== Plasmodium falciparum Zinc finger (CCCH type) protein, putative (PF3D7_1315400) ==

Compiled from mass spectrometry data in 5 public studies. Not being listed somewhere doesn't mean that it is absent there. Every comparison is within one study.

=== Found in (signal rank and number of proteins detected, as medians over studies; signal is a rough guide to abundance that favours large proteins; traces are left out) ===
cultured cells — no. 1000 of 3800 (2 studies, 950 to 1100)
asexual blood stage (Plasmodium falciparum with Homo sapiens) — no. 1400 of 5900 (1 study)
gametocytes — no. 1300 of 3300 (2 studies, 1000 to 1500)
stage V gametocytes — no. 1500 of 2300 (1 study)